## TWF1 – Twinfilin-1 in Salmo salar

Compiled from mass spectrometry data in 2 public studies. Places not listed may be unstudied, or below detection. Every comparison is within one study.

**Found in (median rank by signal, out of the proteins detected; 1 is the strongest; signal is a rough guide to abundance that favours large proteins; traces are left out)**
- skin mucus	#390 of 860 (1 study)
- medulla oblongata	#2200 of 9100 (1 study)
- optic tectum	#2500 of 9400 (1 study)
- cerebellum	#2700 of 9300 (1 study)
- telencephalon	#3200 of 9700 (1 study)
- pituitary gland	#3300 of 9400 (1 study)